Title: Fas-activated serine/threonine kinase (Fastk) in Mus musculus

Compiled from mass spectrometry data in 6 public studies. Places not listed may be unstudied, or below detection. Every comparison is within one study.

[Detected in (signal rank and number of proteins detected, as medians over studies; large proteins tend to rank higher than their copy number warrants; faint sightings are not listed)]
- B cells [rank 3000 of 6000 (1 study)]
- embryonic fibroblasts [rank 5400 of 8800 (1 study)]

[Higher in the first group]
- splenic follicular B cells from mice, sorted and activated in culture with anti-IgM and IL-4 for 24 h | Myc knockout vs control | 5× (n=3)
- primary CD4+ T cells from mice transduced with a Foxk1 vector vs primary CD4+ T cells from mice transduced with an empty vector | FOXK1 overexpression vs empty vector, both activated with CD3/CD28 for 24 h | 1.8× (n=4)
- primary CD4+ T cells from mice transduced with a Foxk1 vector vs primary CD4+ T cells from mice transduced with an empty vector | FOXK1 overexpression vs empty vector, both activated with CD3/CD28 for 48 h | 1.7× (n=4)
- primary CD4+ T cells from mice transduced with an empty vector | CD3/CD28 activation for 48 h vs non-stimulated, empty vector | quantified only in Control 48 h (n=4)
- mouse EPP2 pancreatic cancer cells with doxycycline-induced Cas9 | Elp3 knockout vs control, both with 50 nM rapamycin | 1.9× (n=5)
- sorted male germ cells from mouse testis | round spermatids vs late diplotene spermatocytes | 1.9× (n=3)
- sorted male germ cells from mouse testis | zygotene vs leptotene spermatocytes | 4.3× (n=3)

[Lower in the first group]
- primary B cells from mouse lymph nodes, activated in culture | LPS + IL-4 stimulation vs naive | 3.8× (n=3)
- right ventricle of adult mice | chronic hypoxia vs standard chow diet (normoxia) | 2.5× (n=4)
- sorted male germ cells from mouse testis | early pachytene vs zygotene spermatocytes | 2× (n=3)